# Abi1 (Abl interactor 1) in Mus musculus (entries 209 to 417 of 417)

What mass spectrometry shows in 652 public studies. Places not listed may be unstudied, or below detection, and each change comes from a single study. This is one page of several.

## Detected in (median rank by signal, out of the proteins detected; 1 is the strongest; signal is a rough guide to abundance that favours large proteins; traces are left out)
• gastric epithelial cells [#1900 of 4400 (1 study)]
• cortical cultures [#1900 of 4200 (1 study)]
• lung tumor-derived cells [#1300 of 2000 (1 study)]
• circle of Willis [#1800 of 4000 (1 study)]
• morula [#1900 of 4300 (2 studies, 1800 to 2100)]
• embryo [#2200 of 5400 (2 studies, 1800 to 2500)]
• muscle-tendon junction [#1700 of 3400 (1 study)]
• spinal cord neural stem cells [#2200 of 5400 (1 study)]
• lymph node fibroblastic reticular cells [#1600 of 2800 (1 study)]
• spermatogonia [#2400 of 5900 (2 studies, 2000 to 2800)]
• naive CD4+ T cells [#1900 of 3800 (3 studies, 1500 to 2700)]
• intestinal organoids [#2100 of 4600 (3 studies, 1500 to 2400)]
• testis [#2700 of 7800 (4 studies, 1800 to 4000)]
• pulmonary artery smooth muscle cells [#1500 of 2200 (1 study)]
• cortical cultures (Mus musculus with Human alphaherpesvirus 1) [#2000 of 4100 (1 study)]
• alveolar type 2 cells [#1900 of 3700 (1 study)]
• embryonic stem cells [#2200 of 5000 (23 studies, middle half 2000 to 2700)]
• colon [#1900 of 3700 (10 studies, middle half 1400 to 2000)]
• abscess interface (Mus musculus with Staphylococcus aureus) [#1500 of 2200 (1 study)]
• reprogrammed hepatocytes [#2000 of 3800 (1 study)]
• fetal liver HSPCs [#1900 of 3800 (1 study)]
• neural stem cells [#2000 of 4000 (3 studies, 1800 to 2100)]
• Hepa 1-6 cells [#2500 of 6100 (2 studies, 2000 to 3000)]
• skin fibroblasts [#2300 of 5400 (1 study)]
• full-grown oocytes [#2100 of 4200 (1 study)]
• lung tumor [#2300 of 5000 (2 studies, 1600 to 3000)]
• neocortex [#2300 of 5100 (1 study)]
• mast cells [#2600 of 6600 (1 study)]
• head [#2500 of 5800 (1 study)]
• Ba/F3 cells [#2400 of 5300 (2 studies, 2100 to 2600)]
• right atrium [#2500 of 5500 (2 studies, 2000 to 3000)]
• BV-2 cells [#2600 of 6200 (3 studies, 2400 to 2800)]
• calvarial osteoblasts [#2400 of 4800 (1 study)]
• AML12 cells [#2200 of 4100 (3 studies, 1900 to 2200)]
• MPC3 cells [#1700 of 2500 (1 study)]
• forepaw [#2000 of 3500 (1 study)]
• brown adipose tissue [#2600 of 5600 (6 studies, 2300 to 3100)]
• mini-oocytes [#2700 of 6000 (1 study)]
• bone marrow-derived dendritic cells (Mus musculus with Murine coronavirus) [#1800 of 2600 (1 study)]
• nucleus pulposus [#2300 of 4300 (1 study)]
• gastruloids [#2500 of 5000 (1 study)]
• liver [#2600 of 5500 (55 studies, middle half 2100 to 3200)]
• left atrium [#2600 of 5300 (2 studies, 2200 to 2900)]
• oocytes and preimplantation embryos [#1800 of 2600 (1 study)]
• C2C12 myotubes [#2200 of 3800 (3 studies, 1500 to 2200)]
• skeletal muscle [#2400 of 4600 (5 studies, 2000 to 3800)]
• diaphragm [#2800 of 6100 (1 study)]
• oocytes [#2200 of 3700 (3 studies, 2000 to 3100)]
• kidney medullary cells [#2300 of 4200 (1 study)]
• cerebrospinal fluid [#1900 of 2800 (1 study)]
• hepatocytes [#2900 of 6600 (3 studies, 1800 to 3500)]
• blood basophils [#2200 of 3700 (1 study)]
• spinal cord stem cell cultures [#2600 of 4900 (1 study)]
• T-cell blasts [#2400 of 4100 (1 study)]
• GT1-7 cells [#2300 of 3700 (1 study)]
• N9 microglia [#3000 of 6300 (1 study)]
• heart [#2600 of 4800 (13 studies, middle half 2200 to 3100)]
• activated splenocytes [#2700 of 5000 (1 study)]
• MH22a cells [#3000 of 6300 (1 study)]
• embryo head [#3300 of 7400 (1 study)]
• heart left ventricle [#2800 of 5000 (3 studies, 2100 to 3300)]
• retinal progenitor cells [#2800 of 4700 (1 study)]
• NCU10K cells [#2400 of 3600 (1 study)]
• Pfa1 cells [#2600 of 4100 (1 study)]
• cardiomyocytes [#3200 of 5800 (2 studies, 2900 to 3600)]
• cortical astrocytes [#3500 of 6500 (1 study)]
• kidney tubules [#3400 of 6100 (2 studies, 2600 to 4200)]
• left ventricle [#3100 of 4900 (3 studies, 2500 to 3600)]
• MIN6 cells [#4100 of 8300 (1 study)]
• right ventricle [#3200 of 4900 (3 studies, 2400 to 3400)]
• B16-F10 cells [#4300 of 7400 (1 study)]
• cardiac outflow tract [#4000 of 6200 (1 study)]
• NSC-34 cells [#4300 of 6300 (1 study)]

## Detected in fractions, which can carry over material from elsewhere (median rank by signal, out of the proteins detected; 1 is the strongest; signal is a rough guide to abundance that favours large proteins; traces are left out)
• T-cell blasts, T-cell immunological synaptosomes [#260 of 3300 (1 study)]
• bone marrow neutrophils, neutrophil extracellular traps [#310 of 4600 (1 study)]
• HCA1 hepatocellular carcinoma cells, extracellular vesicles [#110 of 560 (1 study)]
• frontal cortex, synaptosomes [#270 of 3000 (1 study)]
• embryonic fibroblasts, chromatin gradient fraction 3 [#200 of 990 (1 study)]
• brain endothelial cells, extracellular vesicles [#480 of 4900 (1 study)]
• cortical neuron neurites, neurites [#470 of 4500 (1 study)]
• brain, synaptoneurosomes [#460 of 4300 (1 study)]
• bone marrow neutrophils, neutrophil extracellular traps (Mus musculus with SFTS virus) [#460 of 4200 (1 study)]
• embryonic fibroblasts, chromatin gradient fraction 4 [#320 of 1900 (1 study)]
• hippocampus, cytosol [#660 of 7800 (1 study)]
• dermal microvascular endothelial cells, extracellular vesicles [#470 of 3300 (1 study)]
• T-cell blasts, exosomes [#490 of 3500 (1 study)]
• bone marrow-derived dendritic cells, phagosomes [#400 of 2300 (1 study)]
• cytotoxic T cells, extracellular vesicles [#330 of 1500 (1 study)]
• striatum, synaptosomes [#770 of 7800 (1 study)]
• hippocampus, synaptosomes [#610 of 4800 (5 studies, 290 to 660)]
• hippocampus, P2 membrane fraction [#480 of 2900 (1 study)]
• cerebral cortex, synaptosomes [#750 of 6400 (2 studies, 680 to 820)]
• lung, nuclear extract [#830 of 7400 (1 study)]
• cancer-associated fibroblasts, culture medium [#580 of 3400 (1 study)]
• cerebral cortex, synaptoneurosomes [#750 of 5500 (2 studies, 580 to 920)]
• inferior colliculus, synaptosome-enriched P2 fraction [#700 of 4700 (1 study)]
• E0771 LM2 cells, plasma membrane [#610 of 3300 (1 study)]
• hippocampus, FACS-sorted mossy fiber synaptosomes [#550 of 2400 (1 study)]
• cerebral cortex, cytosol [#1000 of 8200 (1 study)]
• kidney, nuclear extract [#980 of 7200 (1 study)]
• MC38 cells, culture medium [#490 of 1800 (1 study)]
• gonadal white adipocytes, culture medium [#1000 of 6900 (1 study)]
• synaptosomes [#670 of 3000 (1 study)]
• brain, membranes [#840 of 4000 (2 studies, 820 to 860)]
• cortical neuron soma, soma [#1000 of 5800 (1 study)]
• brain and spinal cord, myelin [#910 of 4400 (1 study)]
• bone marrow, cytoplasm [#1200 of 7300 (1 study)]
• striatum synaptosomes, synaptosomes [#710 of 2500 (1 study)]
• brain, extracellular vesicles [#900 of 3700 (1 study)]
• C2C12 cells, cytoplasm [#1300 of 6900 (1 study)]
• hippocampus, synaptic membranes [#830 of 2900 (1 study)]
• brain, mitochondria [#890 of 3100 (1 study)]
• MH-S cells, extracellular vesicles [#1100 of 4300 (1 study)]
• brain microvessels, microvascular fragments [#1900 of 9100 (1 study)]
• bone marrow, membranes [#1900 of 8500 (1 study)]
• embryonic stem cells, nucleus [#1700 of 6700 (1 study)]

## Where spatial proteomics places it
• plasma membrane (UniProt gives cytoplasm and nucleus) [E14TG2a cells]

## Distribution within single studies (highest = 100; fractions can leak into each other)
• brain 100, kidney 67, liver 22
• cultured microglia 100, microglia 70, BV-2 cells 23
• brain 100, kidney 45, liver 45
• brain 100, large intestine 42, kidney 42, small intestine 35, down to heart 15
• dorsal spinal cord 100, sciatic nerve 43, paw skin 39, dorsal root ganglion 28
• fractions of 4T1 cells: small extracellular vesicles 100, 2800 g pellet 52, large extracellular vesicles 50, motile vesicles 25, down to blebbisomes 25

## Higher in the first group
• Lactobacillus reuteri lysate vs untreated, day 8 of differentiation, in 3T3-L1 adipocytes differentiated in culture: 1.6× (n=4)
• blastocyst vs full-grown oocyte, in blastocysts from C57BL/6J female x PWK/PhJ male mice, cultured in vitro from 8-cell embryos vs full-grown oocytes of C57BL/6J female mice: 2× (n=2)
• 4 weeks vs 1 week of age, in brain of C57BL/6J mice: 1.7× (n=9)
• Ant2 knockout vs wild type, in CD8 T cells from spleen of mice: quantified only in Ant2 knockout (n=5)
• Beng50 vs untreated, wild-type cells, in cultured mouse cells with wild-type ZNG1: 1.7× (n=4)
• 4 weeks high-fat diet then 4 weeks chow vs 8 weeks regular chow, in epididymal visceral white adipose tissue of mice: 3.4× (n=5)
• day 4 neutrophils vs day 0 progenitors, control cells, in neutrophils differentiated from mouse Hoxb8 cells for 4 days vs mouse Hoxb8 cell-derived progenitors, before differentiation: 1.8× (n=3)
• hepatocyte Tsc1 knockout with RagA GTP vs wild type, in livers of adult female mice after 24 h fasting: 1.4× (n=4)
• IgE and IL-4 vs untreated, in cultured primary mouse mast cells: 1.5× (n=4)
• IgE and IL-33 vs untreated, in cultured primary mouse mast cells: 1.8× (n=4)
• IL-4 and IL-33 vs untreated, in cultured primary mouse mast cells: 1.6× (n=4)
• IgE, IL-4 and IL-33 vs untreated, in cultured primary mouse mast cells: 1.6× (n=4)
• Ube2h conditional knockout (Vav1-Cre) vs wild type, in sorted blood reticulocytes of mice: 1.6× (n=3)
• Pkp2 conditional knockout vs control, in right ventricle of mice: 1.6× (n=5)
• high-fat diet, L-NAME and chronic hypoxia vs standard chow diet, in right ventricle of adult mice: 1.6× (n=4)
• round spermatids vs late diplotene spermatocytes, in sorted male germ cells from mouse testis: 4.4× (n=3)
• 4 weeks vs 1 week of age, in spleen of C57BL/6J mice: 1.6× (n=10)
• smooth muscle-specific LRP1 knockout vs wild type, in superior mesenteric artery of 14-week-old mice: quantified only in LRP1 knockout (n=4)

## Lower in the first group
• trametinib plus nintedanib (3 days) vs untreated, in secreted proteins in concentrated culture supernatant of mouse 9091 pancreatic cancer cells: 1.6× (n=3)
• trametinib plus nintedanib (7 days) vs untreated, in secreted proteins in concentrated culture supernatant of mouse 9091 pancreatic cancer cells: 1.5× (n=3)
• TLR9 ligand added vs none, in Rock1 knockout B cells stimulated with anti-IgM and anti-CD40, in splenic CD23+ B cells from mice, purified and stimulated in vitro: 1.3× (n=4)
• leukemia with homozygous mutant IL7R vs control pro/pre-B cells, in sorted CD45-intermediate B220-intermediate IgM-negative pro- and pre-B cell precursors from bone marrow of mice: 1.6× (n=3)
• Zbed6 knockout vs wild type, in C2C12 mouse myoblast cells: 1.5×
• CD3/CD28 activation for 48 h vs non-stimulated, empty vector, in primary CD4+ T cells from mice transduced with an empty vector: 1.6× (n=4)
• wild-type C. rodentium-attached cells (6 dpi) vs uninfected, in EpCAM+ colonic epithelial cells sorted from distal colon of C57BL/6 mice: 2.1× (n=3)
• CRM12 C. rodentium-attached cells (6 dpi) vs uninfected, in EpCAM+ colonic epithelial cells sorted from distal colon of C57BL/6 mice: 1.9× (n=3)
• epiblast-like stem cells (72 h) vs 2iL ground state, in mouse E14Tg2a embryonic stem cells: 1.6× (n=3)
• epiblast-like cells (48 h differentiation) vs naive embryonic stem cells, both wild type, in epiblast-like cells differentiated for 48 h from mouse J1 embryonic stem cells vs naive mouse J1 embryonic stem cells cultured in 2i/LIF: 1.5× (n=3)
• DEN-induced tumor vs saline-treated liver, in mitochondria isolated from liver of adult C3H/HeJ mice: 1.9× (n=8)
• DEN-induced tumor vs nontumor tissue of DEN-treated mice, in mitochondria isolated from liver of adult C3H/HeJ mice: 1.8× (n=9)
• zygotene vs leptotene spermatocytes, in sorted male germ cells from mouse testis: 1.5× (n=3)
• early diplotene vs late pachytene spermatocytes, in sorted male germ cells from mouse testis: 4.3× (n=3)

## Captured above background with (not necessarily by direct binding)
• astrocyte TurboID pull-down vs tdTomato control pull-down, both PBS-injected, in streptavidin pull-downs of biotinylated proteins from cortex of adult mice with astrocyte-specific AAV expression: 3.1× (n=3)
• astrocyte TurboID pull-down vs tdTomato control pull-down, both LPS-injected, in streptavidin pull-downs of biotinylated proteins from cortex of adult mice with astrocyte-specific AAV expression: 5.3× (n=3)
• GST-VASP-EVH1 pull-down without inhibitor vs with EVH1 inhibitor ProM, in GST-VASP-EVH1 pull-downs from lysates of immature bone marrow-derived dendritic cells (GM-CSF differentiated) of mice: 14× (n=2)
• IRSp53-GFP pull-down vs GFP alone, both untreated, in anti-GFP pull-downs from mouse CAD cells: 11× (n=5)
• R3 peptide pull-down vs A3 control peptide pull-down, in pull-downs with biotinylated peptides from sciatic nerve axoplasm of mice: quantified only in R3 peptide (n=3)
• PSD-targeted TurboID vs no TurboID, in streptavidin pull-downs from somatosensory cortex of Tlx3-Cre mice (layer 5 IT neurons): 3.6× (n=2)
• PSD-targeted TurboID vs no TurboID, in streptavidin pull-downs from somatosensory cortex of Sim1-Cre mice (layer 5 PT neurons): 2.3× (n=2)

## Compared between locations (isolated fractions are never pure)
• big EVs vs small EVs, in Mus musculus 4T1 cells: 3× lower (n=3)
• MoVes vs small EVs, in extracellular vesicles from mouse 4T1 breast cancer cells: 3.5× lower (n=3)
• MoVes vs large EVs, in extracellular vesicles from mouse 4T1 breast cancer cells: 2.3× lower (n=3)
• isolated brain endothelial cells vs full brain tissue, in Mus musculus: 1.6× lower (n=4)
• dorsal spinal cord vs dorsal root ganglia, in Mus musculus: 3.6× higher (n=6)
• kidney vs brain, in Mus musculus: 1.5× lower (n=2)
• kidney vs brain, in Mus musculus: 2.2× lower (n=2)
• kidney vs liver, ZT4, in Mus musculus nuclear extract: 2.9× higher (n=3)
• kidney vs liver, ZT7, in Mus musculus nuclear extract: 2.1× higher (n=3)
• liver vs brain, in Mus musculus: 4.6× lower (n=2)
• liver vs brain, in Mus musculus: 2.2× lower (n=2)
• lung vs kidney, in Mus musculus: quantified only in lung (n=3)
• lung vs liver, ZT7, in Mus musculus nuclear extract: 2.5× higher (n=3)
• lung vs liver, ZT10, in Mus musculus nuclear extract: 3.3× higher (n=3)
• podocytes vs endothelial cells, in Mus musculus: 1.6× lower (n=5)
• TIS vs parental cell lysate, in Mus musculus T-cell blasts: 54× higher (n=3)
• exosomes vs parental cell lysate, in Mus musculus T-cell blasts: 9.1× higher (n=3)
• TIS vs parental cell lysate, in Mus musculus T-cell blasts: 21× higher (n=3)
• exosomes vs parental cell lysate, in Mus musculus T-cell blasts: 22× higher (n=3)
• thymus vs spleen, in Mus musculus: 1.5× lower (n=3)

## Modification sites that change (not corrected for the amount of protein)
• S222 phosphorylation (Q8CBW3): dexamethasone vs untreated, both insulin-stimulated, in mouse 3T3-L1 adipocytes differentiated in culture: 3.9× higher (n=4)
• S222 phosphorylation (Q8CBW3): dexamethasone vs untreated, both unstimulated, in mouse 3T3-L1 adipocytes differentiated in culture: 7× higher (n=4)
• S222 phosphorylation (Q8CBW3): day 3 vs day 1 after plating, Erk1 R84H, in mouse NIH3T3 cell clones stably expressing human Erk1: 7.5× lower (n=3)
• S222 phosphorylation (Q8CBW3): BVD-523 vs no inhibitor, Erk1 R84S, day 3, in mouse NIH3T3 cell clones stably expressing human Erk1: 8× lower (n=3)
• S222 phosphorylation (Q8CBW3): full-length Fgfr2 overexpression vs GFP, in mouse NMuMG mammary epithelial cells stably expressing the indicated construct: 1.5× lower (n=4)
• S222 phosphorylation (Q8CBW3): Fgfr2 lacking exon 18 overexpression vs GFP, in mouse NMuMG mammary epithelial cells stably expressing the indicated construct: 1.7× lower (n=4)
• S225 phosphorylation (Q8CBW3): EPO vs untreated, wild-type JAK2, in mouse Ba/F3 pro-B cells expressing JAK2: 3.6× higher (n=4)
• S225 phosphorylation (Q8CBW3): ruxolitinib and EPO vs EPO alone, wild-type JAK2, in mouse Ba/F3 pro-B cells expressing JAK2: 2.2× higher (n=4)
• S231 phosphorylation (Q8CBW3): insulin stimulation vs no insulin, both untreated, in 3T3-L1 adipocytes differentiated in culture from fibroblasts: 1.9× higher (n=4)
• S231 phosphorylation (Q8CBW3): insulin (100 nM, 10 min) vs no insulin, in control cells, in mouse 3T3-L1 adipocytes differentiated in culture: 3.8× higher (n=6)
• S231 phosphorylation (Q8CBW3): insulin (100 nM, 10 min) vs no insulin, in dexamethasone-treated cells, in mouse 3T3-L1 adipocytes differentiated in culture: 1.7× higher (n=4)
• S231 phosphorylation (Q8CBW3): insulin (100 nM, 10 min) vs no insulin, in TNF-treated cells, in mouse 3T3-L1 adipocytes differentiated in culture: 3.6× higher (n=4)
• S231 phosphorylation (Q8CBW3): insulin (100 nM, 10 min) vs no insulin, in antimycin A-treated cells, in mouse 3T3-L1 adipocytes differentiated in culture: 4.5× higher (n=4); this study has 3 more such comparisons
• S231 phosphorylation (Q8CBW3): JAK2 V617F vs wild-type JAK2, both untreated, in mouse Ba/F3 pro-B cells expressing JAK2: quantified only in WT untreated (n=4)
• S231 phosphorylation (Q8CBW3): EPO vs untreated, wild-type JAK2, in mouse Ba/F3 pro-B cells expressing JAK2: quantified only in WT untreated (n=4)
• S231 phosphorylation (Q8CBW3): 32 °C vs 37 °C, both in 350 mOsm/l medium, in quiescent primary lung fibroblasts from mice, grown to confluence in culture: 13× lower (n=2)
• S231 phosphorylation (Q8CBW3): day 3 vs day 1 after plating, Erk1 R84H, in mouse NIH3T3 cell clones stably expressing human Erk1: 6.1× lower (n=3)
• S231 phosphorylation (Q8CBW3): BVD-523 vs no inhibitor, Erk1 R84S, day 3, in mouse NIH3T3 cell clones stably expressing human Erk1: 5.5× lower (n=3)
• S240 phosphorylation (Q8CBW3): insulin (100 nM, 10 min) vs no insulin, in control cells, in mouse 3T3-L1 adipocytes differentiated in culture: 7.1× higher (n=6)
• S240 phosphorylation (Q8CBW3): insulin (100 nM, 10 min) vs no insulin, in chronic insulin-treated cells, in mouse 3T3-L1 adipocytes differentiated in culture: 10× higher (n=4)
• S240 phosphorylation (Q8CBW3): insulin (100 nM, 10 min) vs no insulin, in dexamethasone-treated cells, in mouse 3T3-L1 adipocytes differentiated in culture: 11× higher (n=4)
• S296 phosphorylation (Q8CBW3): ruxolitinib and EPO vs EPO alone, wild-type JAK2, in mouse Ba/F3 pro-B cells expressing JAK2: quantified only in WT EPO (n=4)
• S296 phosphorylation (Q8CBW3): day 3 vs day 1 after plating, Erk1 R84H, in mouse NIH3T3 cell clones stably expressing human Erk1: 4.9× lower (n=3)
• S296 phosphorylation (Q8CBW3): BVD-523 vs no inhibitor, Erk1 R84S, day 3, in mouse NIH3T3 cell clones stably expressing human Erk1: 3.8× lower (n=3)
• T215 phosphorylation (Q8CBW3): high KCl (56 mM, 5 min) vs low KCl (5.6 mM, 5 min), in cultured hippocampal neurons from mouse embryos (DIV21): 1.8× lower (n=4)
• Y428 phosphotyrosine (Q8CBW3): Fgfr2 lacking exon 18 vs full-length Fgfr2, in mouse NMuMG mammary epithelial cells stably expressing the indicated construct: 1.6× lower (n=3)
• Y447 phosphotyrosine (Q8CBW3): Fgfr2 lacking exon 18 vs full-length Fgfr2, in mouse NMuMG mammary epithelial cells stably expressing the indicated construct: 1.7× higher (n=3)